# VARS1 – Valyl-tRNA synthetase, Oryctolagus cuniculus

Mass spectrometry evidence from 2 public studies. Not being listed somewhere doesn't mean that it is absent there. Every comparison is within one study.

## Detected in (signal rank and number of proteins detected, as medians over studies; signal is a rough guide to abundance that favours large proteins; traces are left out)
- heart left ventricle | #820 of 4300 (1 study)
- liver (Oryctolagus cuniculus with Rabbit haemorrhagic disease virus) | #470 of 1200 (1 study)
- liver | #640 of 1100 (1 study)